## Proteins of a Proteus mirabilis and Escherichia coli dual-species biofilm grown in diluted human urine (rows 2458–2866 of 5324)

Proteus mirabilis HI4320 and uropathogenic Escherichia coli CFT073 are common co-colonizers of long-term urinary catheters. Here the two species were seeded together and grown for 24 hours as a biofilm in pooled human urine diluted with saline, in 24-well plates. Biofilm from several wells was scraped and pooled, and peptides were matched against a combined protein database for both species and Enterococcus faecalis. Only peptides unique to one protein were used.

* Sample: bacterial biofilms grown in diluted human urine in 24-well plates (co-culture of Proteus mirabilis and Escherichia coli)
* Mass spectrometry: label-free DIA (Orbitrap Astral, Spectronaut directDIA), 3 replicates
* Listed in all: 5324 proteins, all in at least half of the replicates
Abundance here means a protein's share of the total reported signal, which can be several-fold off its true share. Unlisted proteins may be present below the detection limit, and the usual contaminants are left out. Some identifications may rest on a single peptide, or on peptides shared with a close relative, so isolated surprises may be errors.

Rank	Gene or accession	Description	Matched species	Amount (ppm)	Seen in
2458	WP_012368316.1			59	3/3
2459	WP_001240712.1	TonB system transport protein ExbD		59	3/3
2460	WP_000639996.1	1,4-dihydroxy-2-naphthoyl-CoA synthase		59	3/3
2461	WP_000477811.1	thymidine phosphorylase		59	3/3
2462	WP_000269404.1			59	3/3
2463	msrP	Protein-methionine-sulfoxide reductase catalytic subunit MsrP	Escherichia coli	59	3/3
2464	WP_000617723.1	cell division ATP-binding protein FtsE		59	3/3
2465	WP_000461633.1	undecaprenyl-phosphate 4-deoxy-4-formamido-L-arabinose transferase		59	3/3
2466	WP_001025939.1	DNA-binding transcriptional regulator OxyR		59	3/3
2467	WP_001287374.1	H-NS family nucleoid-associated regulatory protein		59	3/3
2468	WP_004243841.1	Fe-S cluster assembly protein IscX		59	3/3
2469	WP_002413459.1			59	3/3
2470	WP_012368311.1	tRNA cyclic N6-threonylcarbamoyladenosine(37) synthase TcdA		59	3/3
2471	WP_000560571.1	NAD(P)H:quinone oxidoreductase		59	3/3
2472	WP_004248992.1	hydrogenase formation protein HypD		59	3/3
2473	WP_001296288.1	polyphosphate kinase 1		59	3/3
2474	WP_000089698.1	tRNA pseudouridine(55) synthase TruB		58	3/3
2475	WP_001088087.1	transketolase		58	3/3
2476	WP_000517443.1	SDR family oxidoreductase UcpA		58	3/3
2477	WP_004245034.1	DUF2526 family protein		58	3/3
2478	WP_000387388.1	zinc transporter ZntB		58	3/3
2479	WP_000132059.1	acyl carrier protein		58	3/3
2480	hisI	Histidine biosynthesis bifunctional protein HisIE	Escherichia coli	58	3/3
2481	WP_012368095.1	two-component system sensor histidine kinase RcsC		58	3/3
2482	WP_004245440.1	NRAMP family divalent metal transporter		58	3/3
2483	WP_012368109.1	bifunctional tetrahydrofolate synthase/dihydrofolate synthase		58	3/3
2484	WP_024182248.1			58	3/3
2485	WP_001238369.1	lipocalin Blc		58	3/3
2486	WP_004249472.1	DUF1190 family protein		58	3/3
2487	WP_000941198.1			58	3/3
2488	WP_017827809.1	PadR family transcriptional regulator		58	3/3
2489	WP_000543535.1	transcriptional regulator NrdR		58	3/3
2490	yegX	Uncharacterized protein YegX	Escherichia coli	58	3/3
2491	WP_001296301.1	MurR/RpiR family transcriptional regulator		58	3/3
2492	WP_001245699.1	alpha-amylase		58	3/3
2493	WP_024182241.1			58	3/3
2494	WP_004249680.1	HTH-type transcriptional regulator HdfR		58	3/3
2495	WP_001295237.1	guanylate kinase		58	3/3
2496	WP_000108160.1	acyl-CoA thioester hydrolase YciA		58	3/3
2497	WP_000063221.1	major capsid protein		58	3/3
2498	WP_001120427.1	hydroxycarboxylate dehydrogenase HcxA		58	3/3
2499	WP_004249124.1	sulfurtransferase complex subunit TusC		58	3/3
2500	queF	NADPH-dependent 7-cyano-7-deazaguanine reductase	Proteus mirabilis	58	3/3
2501	WP_004246972.1	bifunctional biotin--[acetyl-CoA-carboxylase] ligase/biotin operon repressor BirA		58	3/3
2502	pcm	Protein-L-isoaspartate O-methyltransferase	Proteus mirabilis	58	3/3
2503	rbsD	D-ribose pyranase	Proteus mirabilis	57	3/3
2504	WP_001304889.1	class II glutamine amidotransferase		57	3/3
2505	rpmD	Large ribosomal subunit protein uL30	Proteus mirabilis	57	3/3
2506	aroE	Shikimate dehydrogenase (NADP(+))	Escherichia coli	57	3/3
2507	WP_004249934.1			57	3/3
2508	WP_004245488.1	YqcC family protein		57	3/3
2509	WP_000569381.1	glycine betaine ABC transporter ATP binding protein YehX		57	3/3
2510	WP_004244222.1	bifunctional 4-hydroxy-2-oxoglutarate aldolase/2-dehydro-3-deoxy-phosphogluconate aldolase		57	3/3
2511	WP_000234823.1	fatty acid metabolism transcriptional regulator FadR		57	3/3
2512	WP_001304954.1	cellulose synthase complex periplasmic endoglucanase BcsZ		57	3/3
2513	WP_001250644.1	class II fructose-bisphosphatase		57	3/3
2514	WP_004249975.1	DUF411 domain-containing protein		57	3/3
2515	WP_000421769.1	dipeptidase PepE		57	3/3
2516	WP_004248426.1	thiosulfate ABC transporter substrate-binding protein CysP		57	3/3
2517	WP_001296510.1	cellulose biosynthesis cyclic di-GMP-binding regulatory protein BcsB		57	3/3
2518	WP_001239363.1	P fimbrial minor subunit PapH		57	3/3
2519	WP_004249849.1	pirin family protein		57	3/3
2520	WP_001351060.1	TonB-dependent receptor		57	3/3
2521	WP_004244454.1	molybdenum ABC transporter ATP-binding protein ModC		57	3/3
2522	WP_000239175.1	envelope stress response activation lipoprotein NlpE		57	3/3
2523	WP_000999850.1	hypothetical protein		57	3/3
2524	WP_002413573.1			57	3/3
2525	WP_000916811.1	PTS sugar transporter subunit IIA		57	3/3
2526	WP_000460357.1	ribosome rescue GTPase HflX		57	3/3
2527	WP_004246603.1	transcriptional regulator AsnC		57	3/3
2528	mdoH	Glucans biosynthesis glucosyltransferase H	Escherichia coli	57	3/3
2529	crl	Sigma factor-binding protein Crl	Escherichia coli	56	3/3
2530	nhaB	Na(+)/H(+) antiporter NhaB	Escherichia coli	56	3/3
2531	WP_004250296.1	putative ABC transporter ATP-binding protein YbbA		56	3/3
2532	ruvA	Holliday junction branch migration complex subunit RuvA	Proteus mirabilis	56	3/3
2533	WP_012368019.1	sugar transporter		56	3/3
2534	WP_000354622.1	acetyl-CoA carboxylase biotin carboxyl carrier protein		56	3/3
2535	WP_000586976.1	quinone-dependent L-lactate dehydrogenase		56	3/3
2536	WP_004245000.1	polynucleotide adenylyltransferase PcnB		56	3/3
2537	WP_001146444.1	putative cation transport regulator ChaB		56	3/3
2538	WP_000175289.1	YtfJ family protein		56	3/3
2539	queC	7-cyano-7-deazaguanine synthase	Proteus mirabilis	56	3/3
2540	WP_014525046.1			56	3/3
2541	gloB	Hydroxyacylglutathione hydrolase	Escherichia coli	56	3/3
2542	WP_000148959.1	NADP(+)-dependent aldehyde reductase		56	3/3
2543	plsX	Phosphate acyltransferase	Proteus mirabilis	56	3/3
2544	WP_000553451.1	inositol-1-monophosphatase		56	3/3
2545	WP_012368614.1	TetR/AcrR family transcriptional regulator C-terminal domain-containing protein		56	3/3
2546	WP_001094685.1	molybdopterin adenylyltransferase		56	3/3
2547	WP_000998695.1	gluconate 5-dehydrogenase		56	3/3
2548	WP_000092069.1	surface-exposed outer membrane lipoprotein YaiW		56	3/3
2549	WP_012368709.1			56	3/3
2550	WP_000422035.1	protease SohB		56	3/3
2551	rapZ	RNase adapter protein RapZ	Proteus mirabilis	55	3/3
2552	WP_012367860.1			55	3/3
2553	WP_000216279.1			55	3/3
2554	WP_012368528.1	ATP-dependent DNA helicase RecG		55	3/3
2555	WP_004245193.1	class I SAM-dependent methyltransferase		55	3/3
2556	WP_000196937.1	PTS glucitol/sorbitol transporter subunit IIB		55	3/3
2557	WP_004247594.1	TerC family protein		55	3/3
2558	ddlB	D-alanine--D-alanine ligase B	Escherichia coli	55	3/3
2559	WP_000225230.1	bifunctional chorismate mutase/prephenate dehydrogenase		55	3/3
2560	WP_000705201.1	DUF1283 family protein		55	3/3
2561	WP_000428627.1	carbamate kinase		55	3/3
2562	WP_001149007.1	MFS transporter		55	3/3
2563	WP_000415422.1	ribosylpyrimidine nucleosidase		55	3/3
2564	glgX	Glycogen debranching enzyme	Escherichia coli	55	3/3
2565	WP_000854660.1	tagaturonate reductase		55	3/3
2566	WP_000563046.1			55	3/3
2567	WP_002354779.1	gluconokinase		55	3/3
2568	WP_000669785.1	lipopolysaccharide ABC transporter substrate-binding protein LptA		55	3/3
2569	WP_000848654.1	amino acid racemase		55	3/3
2570	WP_000409203.1	ancillary SecYEG translocon subunit YfgM		55	3/3
2571	WP_004248104.1	electron transport complex subunit RsxG		55	3/3
2572	WP_000567449.1	hypothetical protein		55	3/3
2573	WP_012368711.1			55	3/3
2574	WP_000756548.1	acid-activated periplasmic chaperone HdeA		55	3/3
2575	WP_001194731.1	cell division protein ZapD		55	3/3
2576	WP_004248613.1	2-dehydro-3-deoxy-D-gluconate 5-dehydrogenase KduD		54	3/3
2577	WP_000026030.1	uroporphyrinogen-III synthase		54	3/3
2578	WP_000004487.1	lipid asymmetry maintenance protein MlaB		54	3/3
2579	WP_001042003.1	permease-like cell division protein FtsX		54	3/3
2580	WP_000678650.1	murein transglycosylase A		54	3/3
2581	dtpA	Dipeptide and tripeptide permease A	Escherichia coli	54	3/3
2582	WP_001250114.1	ferrochelatase		54	3/3
2583	WP_001313671.1	bifunctional pyridoxal phosphate/fructose-1,6-bisphosphate phosphatase		54	3/3
2584	WP_004245307.1	PTS IIA-like nitrogen regulatory protein PtsN		54	3/3
2585	argC	N-acetyl-gamma-glutamyl-phosphate reductase	Escherichia coli	54	3/3
2586	WP_001145022.1	hypothetical protein		54	3/3
2587	WP_000473127.1	thiosulfate sulfurtransferase PspE		54	3/3
2588	WP_000982270.1	colibactin biosynthesis dehydrogenase ClbD		54	3/3
2589	WP_000462776.1	cell division protein FtsZ		54	3/3
2590	WP_012367754.1	NUDIX domain-containing protein		54	3/3
2591	WP_012368877.1			54	3/3
2592	WP_001222509.1	16S rRNA (uracil(1498)-N(3))-methyltransferase		54	3/3
2593	WP_001443105.1	tRNA 2-thiouridine(34) synthase MnmA		54	3/3
2594	glnE	Bifunctional glutamine synthetase adenylyltransferase/adenylyl-removing enzyme	Proteus mirabilis	54	3/3
2595	WP_000905780.1	preprotein translocase subunit SecA		54	3/3
2596	pncB	Nicotinate phosphoribosyltransferase	Proteus mirabilis	54	3/3
2597	WP_000106605.1	Zn(II)/Cd(II)/Pb(II) translocating P-type ATPase ZntA		53	3/3
2598	rbn	Ribonuclease BN	Proteus mirabilis	53	3/3
2599	WP_000012936.1	ornithine carbamoyltransferase		53	3/3
2600	WP_004247259.1	TetR/AcrR family transcriptional regulator		53	3/3
2601	WP_000191503.1	galactose-1-phosphate uridylyltransferase		53	3/3
2602	WP_004248018.1	FNR family transcription factor		53	3/3
2603	WP_000218480.1	erythrose-4-phosphate dehydrogenase		53	3/3
2604	WP_000682995.1	murein tripeptide ABC transporter substrate-binding protein MppA		53	3/3
2605	WP_000551807.1	flavodoxin-dependent (E)-4-hydroxy-3-methylbut-2-enyl-diphosphate synthase		53	3/3
2606	WP_004246140.1	acetolactate synthase small subunit		53	3/3
2607	WP_000084170.1	high-affinity branched-chain amino acid ABC transporter ATP-binding protein LivG		53	3/3
2608	WP_000489658.1	beta-barrel assembly-enhancing protease		53	3/3
2609	WP_001297976.1	2-dehydro-3-deoxygluconokinase		53	3/3
2610	WP_004244332.1	fimbrial protein		53	3/3
2611	WP_006537822.1	phage terminase small subunit P27 family		53	3/3
2612	WP_004248284.1	M48 family metallopeptidase		53	3/3
2613	purR	HTH-type transcriptional repressor PurR	Escherichia coli	53	3/3
2614	WP_004245904.1	zinc uptake transcriptional repressor Zur		53	3/3
2615	WP_004246231.1	PAS domain-containing protein		53	3/3
2616	WP_000190290.1	ribosome-associated protein YbcJ		53	3/3
2617	WP_001033695.1	lipoprotein-releasing ABC transporter ATP-binding protein LolD		53	3/3
2618	WP_000062311.1	Rho-binding antiterminator		53	3/3
2619	WP_000193451.1	two-component system response regulator RssB		53	3/3
2620	WP_000940595.1	50S ribosomal protein L27		52	3/3
2621	WP_000467098.1	YbaB/EbfC family nucleoid-associated protein		52	3/3
2622	WP_000050139.1	bifunctional phosphopantothenoylcysteine decarboxylase/phosphopantothenate--cysteine ligase CoaBC		52	3/3
2623	WP_004247270.1	iron uptake transporter deferrochelatase/peroxidase subunit		52	3/3
2624	WP_012368314.1			52	3/3
2625	WP_004249059.1	DUF4026 domain-containing protein		52	3/3
2626	WP_000379257.1	HTH-type transcriptional regulator HdfR		52	3/3
2627	WP_000445640.1	transcriptional regulator SlyA		52	3/3
2628	WP_012368313.1	exodeoxyribonuclease V subunit alpha		52	3/3
2629	murD	UDP-N-acetylmuramoylalanine--D-glutamate ligase	Escherichia coli	52	3/3
2630	WP_000695389.1	maltose/maltodextrin ABC transporter substrate-binding protein MalE		52	3/3
2631	WP_223231988.1	porin		52	3/3
2632	WP_000826499.1	YfeC-like transcriptional regulator		52	3/3
2633	WP_000371013.1	class I SAM-dependent methyltransferase		52	3/3
2634	WP_001273940.1	galactarate dehydratase		52	3/3
2635	WP_004243025.1	endonuclease III		52	3/3
2636	WP_004246258.1	UDP-N-acetylmuramate:L-alanyl-gamma-D-glutamyl-meso-diaminopimelate ligase		52	3/3
2637	WP_001021161.1	6,7-dimethyl-8-ribityllumazine synthase		52	3/3
2638	yceI	Protein YceI	Escherichia coli	52	3/3
2639	WP_012368559.1			52	3/3
2640	WP_004245395.1	efflux RND transporter periplasmic adaptor subunit		52	3/3
2641	WP_000796345.1	ferredoxin--NADP(+) reductase		52	3/3
2642	rluB	Ribosomal large subunit pseudouridine synthase B	Escherichia coli	52	3/3
2643	WP_004252236.1	protein disulfide oxidoreductase		52	3/3
2644	WP_001234850.1	16S rRNA pseudouridine(516) synthase RsuA		52	3/3
2645	WP_002413679.1			52	3/3
2646	WP_002357481.1	ribonuclease HII		52	3/3
2647	WP_004244087.1	dephospho-CoA kinase		52	3/3
2648	WP_004246680.1	adenylosuccinate lyase family protein		52	3/3
2649	WP_000746170.1	LPS assembly protein LptD		52	3/3
2650	WP_001295332.1	phosphate starvation-inducible protein PsiF		52	3/3
2651	WP_001219237.1	2-C-methyl-D-erythritol 2,4-cyclodiphosphate synthase		52	3/3
2652	WP_001298411.1	acetylornithine deacetylase		52	3/3
2653	WP_004245040.1	multicopper oxidase CueO		52	3/3
2654	trpA	Tryptophan synthase alpha chain	Proteus mirabilis	52	3/3
2655	WP_000853959.1	menaquinone-dependent protoporphyrinogen IX dehydrogenase		52	3/3
2656	purT	Formate-dependent phosphoribosylglycinamide formyltransferase	Proteus mirabilis	51	3/3
2657	ghrA	Glyoxylate/hydroxypyruvate reductase A	Escherichia coli	51	3/3
2658	WP_004247049.1	YejG family protein		51	3/3
2659	WP_001305365.1	ubiquinone biosynthesis protein UbiJ		51	3/3
2660	WP_004243688.1	NADH-quinone oxidoreductase subunit J		51	3/3
2661	WP_000138846.1	malate synthase A		51	3/3
2662	WP_001305178.1	extracellular solute-binding protein		51	3/3
2663	WP_001304254.1	colibactin non-ribosomal peptide synthetase ClbH		51	3/3
2664	WP_012368892.1	colicin immunity protein Cui		51	3/3
2665	WP_004243912.1	outer membrane protein assembly factor BamE		51	3/3
2666	WP_000961458.1	ABC-F family ATPase		51	3/3
2667	WP_004244343.1	RNA polymerase sigma factor RpoS		51	3/3
2668	WP_000764731.1	dihydropteroate synthase		51	3/3
2669	WP_001194552.1	long-chain acyl-CoA thioesterase FadM		51	3/3
2670	WP_004243072.1	YciC family protein		51	3/3
2671	WP_004246122.1	DNA recombination protein RmuC		51	3/3
2672	WP_001088608.1	DNA-binding transcriptional regulator YciT		51	3/3
2673	WP_001275702.1	preprotein translocase subunit SecE		51	3/3
2674	WP_004245252.1	16S rRNA (cytidine(1402)-2'-O)-methyltransferase		51	3/3
2675	WP_004245445.1	D-glycero-beta-D-manno-heptose 1,7-bisphosphate 7-phosphatase		51	3/3
2676	WP_012368586.1	RhuM family protein		51	3/3
2677	WP_000586720.1	tellurite resistance methyltransferase TehB		51	3/3
2678	WP_004243075.1	acyl-CoA thioester hydrolase YciA		51	3/3
2679	truD	tRNA pseudouridine synthase D	Escherichia coli	51	3/3
2680	WP_004244273.1	YbaL family putative K(+) efflux transporter		50	3/3
2681	WP_000030657.1	cell envelope integrity protein TolA		50	3/3
2682	WP_004243729.1	UbiX family flavin prenyltransferase		50	3/3
2683	WP_004246971.1	type I pantothenate kinase		50	3/3
2684	WP_000083049.1			50	3/3
2685	WP_000113943.1			50	3/3
2686	WP_001251965.1	F0F1 ATP synthase subunit epsilon		50	3/3
2687	WP_000041976.1	small ribosomal subunit biogenesis GTPase RsgA		50	3/3
2688	WP_004244476.1	molybdopterin synthase catalytic subunit MoaE		50	3/3
2689	WP_012368097.1			50	3/3
2690	WP_012367866.1			50	3/3
2691	WP_012368625.1	sulfatase-like hydrolase/transferase		50	3/3
2692	hscA	Chaperone protein HscA	Escherichia coli	50	3/3
2693	WP_000081652.1	glutamate synthase subunit GltD		50	3/3
2694	WP_012367484.1	mechanosensitive channel MscK		50	3/3
2695	rsmB	Ribosomal RNA small subunit methyltransferase B	Proteus mirabilis	50	3/3
2696	purH	Bifunctional purine biosynthesis protein PurH	Escherichia coli	50	3/3
2697	WP_000406926.1	PTS mannose transporter subunit IIC		50	3/3
2698	WP_004245105.1	cytochrome o ubiquinol oxidase subunit IV		50	3/3
2699	WP_004245329.1	rod shape-determining protein MreC		50	3/3
2700	WP_012368672.1	glycosyltransferase		50	3/3
2701	WP_000531594.1	spermidine/putrescine ABC transporter ATP-binding protein PotA		50	3/3
2702	WP_000045978.1	xylose ABC transporter permease XylH		50	3/3
2703	WP_000560983.1	D-aminoacyl-tRNA deacylase		50	3/3
2704	WP_004248666.1	LysR substrate-binding domain-containing protein		50	3/3
2705	WP_001374875.1	isovaleryl-CoA dehydrogenase		50	3/3
2706	fimC	Chaperone protein FimC	Escherichia coli	50	3/3
2707	WP_004246570.1	AbgT family transporter		50	3/3
2708	WP_012368658.1			50	3/3
2709	WP_001295931.1	chromosome partition protein MukE		50	3/3
2710	WP_001155227.1	RNA polymerase-binding protein DksA		50	3/3
2711	WP_012368270.1	putative ABC transporter permease subunit YbbP		49	3/3
2712	WP_001199974.1	7-carboxy-7-deazaguanine synthase QueE		49	3/3
2713	WP_004244819.1	16S rRNA (uracil(1498)-N(3))-methyltransferase		49	3/3
2714	WP_000438650.1	FCD domain-containing protein		49	2/3
2715	WP_023843516.1	MR/P fimbria assembly terminator MrpB		49	3/3
2716	WP_000383407.1	DNA helicase II		49	3/3
2717	WP_000899522.1	anaerobic C4-dicarboxylate transporter DcuB		49	3/3
2718	hemF	Oxygen-dependent coproporphyrinogen-III oxidase	Proteus mirabilis	49	3/3
2719	WP_012368527.1			49	3/3
2720	WP_012367637.1	Arc family DNA-binding protein		49	3/3
2721	WP_004242565.1	YebY family protein		49	3/3
2722	WP_004247077.1	hypothetical protein		49	3/3
2723	WP_012368830.1			49	3/3
2724	WP_001192170.1	FAD-dependent 2-octaprenylphenol hydroxylase		49	3/3
2725	WP_000210150.1			49	3/3
2726	WP_004250201.1	tellurium resistance-associated protein TerZ		49	3/3
2727	WP_000301062.1	TOBE domain-containing protein		49	3/3
2728	WP_004248622.1	PhzF family phenazine biosynthesis protein		48	3/3
2729	WP_004242582.1	YniB family protein		48	3/3
2730	WP_001275112.1	galactose/methyl galactoside ABC transporter permease MglC		48	3/3
2731	fluC	Fluoride-specific ion channel FluC	Proteus mirabilis	48	3/3
2732	WP_001076989.1	3,4-dihydroxy-2-butanone-4-phosphate synthase		48	3/3
2733	WP_000224573.1	UMP kinase		48	3/3
2734	WP_012368394.1	WYL domain-containing protein		48	3/3
2735	WP_000254365.1	succinate dehydrogenase membrane anchor subunit		48	3/3
2736	WP_004250295.1	NfeD family protein		48	3/3
2737	WP_001282578.1	transcriptional regulator NanR		48	3/3
2738	WP_000983882.1	bifunctional indole-3-glycerol-phosphate synthase TrpC/phosphoribosylanthranilate isomerase TrpF		48	3/3
2739	WP_001468193.1			48	3/3
2740	WP_000189578.1	esterase FrsA		48	3/3
2741	WP_004247914.1	methyltransferase		48	3/3
2742	WP_001174963.1	multidrug efflux MATE transporter MdtK		48	3/3
2743	WP_004243745.1	GNAT family N-acetyltransferase		48	3/3
2744	WP_000195274.1	DNA topoisomerase IV subunit B		48	3/3
2745	WP_002388857.1	hypothetical protein		48	3/3
2746	WP_004247938.1	GNAT family protein		48	3/3
2747	WP_001021996.1	branched chain amino acid ABC transporter substrate-binding protein LivJ		48	3/3
2748	WP_001282368.1	tRNA uridine-5-carboxymethylaminomethyl(34) synthesis GTPase MnmE		48	3/3
2749	WP_012368338.1			48	3/3
2750	WP_004246799.1	nitrogen regulation protein NR(I)		48	3/3
2751	WP_004248237.1	bifunctional nicotinamidase/pyrazinamidase		48	3/3
2752	surE	5'/3'-nucleotidase SurE	Proteus mirabilis	48	3/3
2753	WP_012368117.1	SDR family NAD(P)-dependent oxidoreductase		48	3/3
2754	WP_000815579.1	5-(carboxyamino)imidazole ribonucleotide synthase		47	3/3
2755	WP_000279525.1	cellulose biosynthesis protein BcsQ		47	3/3
2756	WP_004246918.1	NAD(+) diphosphatase		47	3/3
2757	WP_012368685.1			47	3/3
2758	WP_001295905.1	arginine ABC transporter substrate-binding protein ArtJ		47	3/3
2759	WP_000940019.1	tRNA (cytosine(32)/uridine(32)-2'-O)-methyltransferase TrmJ		47	3/3
2760	WP_004249935.1			47	3/3
2761	WP_012368073.1	PhzF family phenazine biosynthesis protein		47	3/3
2762	WP_001620144.1			47	3/3
2763	WP_001296171.1	lipoprotein YedD		47	3/3
2764	ubiC	Chorismate pyruvate-lyase	Proteus mirabilis	47	3/3
2765	WP_004247023.1	class I SAM-dependent methyltransferase		47	3/3
2766	WP_004247034.1	type II toxin-antitoxin system HicB family antitoxin		47	3/3
2767	WP_000854920.1	LexA family transcriptional regulator		47	3/3
2768	WP_004249112.1	hypothetical protein		47	3/3
2769	WP_012367588.1			47	3/3
2770	WP_004249699.1	YijD family membrane protein		47	3/3
2771	WP_000156504.1	Lon protease family protein		47	3/3
2772	WP_000742375.1	class I SAM-dependent methyltransferase		46	3/3
2773	WP_001313946.1	Raf kinase inhibitor-like protein YbcL		46	3/3
2774	WP_012367998.1	NAD(P)H-hydrate dehydratase		46	3/3
2775	WP_001153132.1	mechanosensitive ion channel YbdG		46	3/3
2776	WP_012367564.1	diaminopimelate decarboxylase		46	3/3
2777	WP_000114254.1	sugar-phosphatase YbiV		46	3/3
2778	WP_012367567.1			46	3/3
2779	WP_012367521.1	cysteine synthase family protein		46	3/3
2780	WP_000039786.1	inverse autotransporter beta domain-containing protein		46	3/3
2781	WP_000921605.1	nicotinamide mononucleotide deamidase-related protein YfaY		46	3/3
2782	WP_000222171.1	YniB family protein		46	3/3
2783	WP_004243194.1	endonuclease		46	3/3
2784	WP_004249083.1	nitrogen regulation protein NR(II)		46	3/3
2785	WP_001140652.1	3-isopropylmalate dehydratase large subunit		46	3/3
2786	fadB	Fatty acid oxidation complex subunit alpha	Escherichia coli	46	3/3
2787	WP_000018671.1	23S rRNA (guanine(1835)-N(2))-methyltransferase RlmG		46	3/3
2788	WP_000002542.1	signal peptidase I		46	3/3
2789	WP_000246833.1	YraN family protein		46	3/3
2790	WP_000777928.1	class 1b ribonucleoside-diphosphate reductase subunit beta		46	3/3
2791	WP_000835063.1			46	3/3
2792	citD	Citrate lyase acyl carrier protein	Escherichia coli	45	3/3
2793	WP_000866670.1	UDP-N-acetylglucosamine 2-epimerase (non-hydrolyzing)		45	3/3
2794	WP_012368511.1	peptidylprolyl isomerase		45	3/3
2795	zapD	Cell division protein ZapD	Proteus mirabilis	45	3/3
2796	WP_004243897.1	anti-sigma-E factor RseA		45	3/3
2797	WP_000081287.1	DUF2303 family protein		45	3/3
2798	WP_001249136.1	phosphotransferase RcsD		45	3/3
2799	WP_000412405.1			45	3/3
2800	WP_002413633.1	DUF2264 domain-containing protein		45	3/3
2801	WP_001199372.1	altronate dehydratase		45	3/3
2802	WP_000258233.1	ArsC family reductase		45	3/3
2803	WP_004244619.1	type VI secretion system lipoprotein TssJ		45	3/3
2804	WP_004247018.1	AraC family transcriptional regulator		45	3/3
2805	WP_012368911.1	hypothetical protein		45	3/3
2806	WP_012367837.1	NlpC/P60 family protein		45	3/3
2807	WP_004244682.1	macrodomain Ter protein MatP		45	3/3
2808	WP_001215879.1	two-component system QseEF-associated lipoprotein QseG		45	3/3
2809	WP_001296659.1	glycine betaine/L-proline transporter ProP		45	3/3
2810	WP_001199293.1			45	3/3
2811	WP_004249004.1	phosphate regulon transcriptional regulator PhoB		45	3/3
2812	WP_001267498.1	neutral zinc metallopeptidase		45	3/3
2813	WP_004245494.1	flap endonuclease Xni		45	3/3
2814	WP_001305064.1	nitrogen regulation protein NR(I)		45	3/3
2815	WP_000027720.1	formate dehydrogenase accessory protein FdhE		45	3/3
2816	WP_001589054.1	phage repressor protein CI		45	3/3
2817	WP_000579529.1	capsular polysaccharide biosynthesis protein		45	3/3
2818	WP_000096086.1	YqjK-like family protein		44	3/3
2819	WP_004245447.1	methionine ABC transporter permease MetI		44	3/3
2820	WP_001701073.1	peptide chain release factor 2		44	3/3
2821	WP_001029698.1	DNA repair protein RadA		44	3/3
2822	WP_021528706.1			44	3/3
2823	WP_000839794.1	ornithine decarboxylase		44	3/3
2824	tmk	Thymidylate kinase	Escherichia coli	44	3/3
2825	WP_012367649.1			44	3/3
2826	WP_004243460.1	helix-turn-helix domain-containing protein		44	3/3
2827	WP_000772452.1	phosphodiesterase		44	3/3
2828	WP_004242997.1	ROK family protein		44	3/3
2829	WP_000129526.1	bifunctional ADP-dependent NAD(P)H-hydrate dehydratase/NAD(P)H-hydrate epimerase		44	3/3
2830	WP_001197423.1	L-idonate 5-dehydrogenase		44	3/3
2831	WP_012367717.1			44	3/3
2832	WP_000691382.1	Trk system potassium transporter TrkA		44	3/3
2833	WP_004246124.1	DedA family protein		44	3/3
2834	WP_000149635.1	branched-chain amino acid transporter carrier protein BrnQ		44	3/3
2835	WP_004246660.1	universal stress protein UspB		44	3/3
2836	WP_004245898.1	alanine racemase		44	3/3
2837	WP_001240584.1	formate dehydrogenase N subunit beta		44	3/3
2838	WP_000850550.1	DUF493 family protein YbeD		44	3/3
2839	WP_012367750.1	alpha/beta hydrolase		44	3/3
2840	WP_004243731.1	colicin V production protein		44	3/3
2841	WP_004246116.1	Sec-independent protein translocase subunit TatC		44	3/3
2842	WP_001295934.1	quinone-dependent dihydroorotate dehydrogenase		44	3/3
2843	WP_000065430.1	NADPH:quinone oxidoreductase MdaB		44	3/3
2844	WP_001305933.1	NAD(P)-dependent oxidoreductase		44	3/3
2845	WP_000108320.1	gluconokinase		44	3/3
2846	WP_000812048.1	sigma-E factor regulatory protein RseB		44	3/3
2847	WP_001304950.1	multidrug transporter subunit MdtE		43	3/3
2848	WP_036896130.1	DnaA inactivator Hda		43	3/3
2849	WP_004248148.1	phage shock protein operon transcriptional activator		43	3/3
2850	WP_004249580.1	LPS export ABC transporter permease LptF		43	3/3
2851	WP_001283506.1	oxalyl-CoA decarboxylase		43	3/3
2852	WP_004243017.1	electron transport complex subunit RsxA		43	3/3
2853	WP_002413969.1			43	3/3
2854	WP_000214516.1	cardiolipin synthase		43	3/3
2855	WP_012367870.1			43	3/3
2856	dtpA	Dipeptide and tripeptide permease A	Proteus mirabilis	43	3/3
2857	WP_004245783.1	LemA family protein		43	3/3
2858	WP_000168476.1	acetolactate synthase large subunit		43	3/3
2859	WP_000116098.1	oxygen-independent coproporphyrinogen III oxidase		43	3/3
2860	WP_012367742.1			43	3/3
2861	WP_012368898.1	DNA distortion polypeptide 3		43	3/3
2862	nuoK	NADH-quinone oxidoreductase subunit K	Proteus mirabilis	43	3/3
2863	WP_000184613.1	3-demethoxyubiquinol 3-hydroxylase		43	3/3
2864	WP_002354930.1	ABC transporter permease		43	3/3
2865	WP_000019588.1	carboxy-S-adenosyl-L-methionine synthase CmoA		43	3/3
2866	rlmN	Dual-specificity RNA methyltransferase RlmN	Proteus mirabilis	43	3/3